**Arabidopsis thaliana At1g66070 Eukaryotic translation initiation factor 3 subunit J [AT1G66070]**

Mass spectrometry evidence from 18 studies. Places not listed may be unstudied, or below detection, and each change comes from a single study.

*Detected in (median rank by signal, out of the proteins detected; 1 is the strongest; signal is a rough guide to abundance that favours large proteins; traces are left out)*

embryo: no. 640 of 1900 (1 study)
whole plant: no. 1500 of 4900 (3 studies, 920 to 1500)
leaf: no. 1500 of 3300 (2 studies, 1200 to 1800)
seedling: no. 2300 of 5800 (5 studies, 1000 to 2800)
rosette: no. 1600 of 2500 (1 study)
seed: no. 2100 of 4600 (2 studies, 920 to 3400)
root: no. 2800 of 7100 (2 studies, 2000 to 3700)
dry seed: no. 1800 of 2800 (1 study)

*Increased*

carbon starvation vs control with carbon [Arabidopsis thaliana Col-0 plants]: 1.7× (n=4)
carbon starvation vs control with carbon, in atg8 nine-gene mutant [Arabidopsis thaliana plants]: 1.6× (n=4)

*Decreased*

72 h vs 48 h after imbibition [seeds of Arabidopsis thaliana Col-0]: 4.3× (n=3)
carbon starvation vs control with carbon, in atg5 knockout [Arabidopsis thaliana plants]: 1.8× (n=4)
carbon starvation vs control with carbon, in atg7 knockout [Arabidopsis thaliana plants]: 1.6× (n=4)

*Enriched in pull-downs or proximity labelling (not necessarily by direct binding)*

BIN2-YFP-TurboID vs YFP-YFP-TurboID proximity labeling [transgenic Arabidopsis thaliana seedlings expressing TurboID fusions, grown 16 days on 14N or 15N medium]: 2.6× (n=2)